# TGGT1_264040 Uncharacterized protein, Toxoplasma gondii

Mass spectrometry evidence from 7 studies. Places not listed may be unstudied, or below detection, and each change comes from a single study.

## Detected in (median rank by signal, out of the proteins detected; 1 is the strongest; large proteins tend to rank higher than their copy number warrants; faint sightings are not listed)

  tachyzoites: #760 of 4400 (3 studies, 660 to 1600)
  cultured cells: #660 of 2600 (1 study)

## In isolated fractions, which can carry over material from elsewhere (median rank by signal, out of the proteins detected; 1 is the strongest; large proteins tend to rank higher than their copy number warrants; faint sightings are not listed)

  tachyzoites, cytoskeleton: #100 of 980 (1 study)

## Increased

  Toxoplasma gondii infection vs uninfected — cultured human cells — quantified only in infected (n=6)
  1% oxygen vs 21% oxygen, in parasites with wild-type TgPRO — Toxoplasma gondii tachyzoites (RH dKU80 background) complemented with TgPRO, grown in human fibroblasts and isolated — 1.6× (n=3)
  1% oxygen vs 21% oxygen, in parasites with RNA-binding-deficient TgPRO mutant — Toxoplasma gondii tachyzoites (RH dKU80 background) complemented with TgPRO, grown in human fibroblasts and isolated — 1.7× (n=3)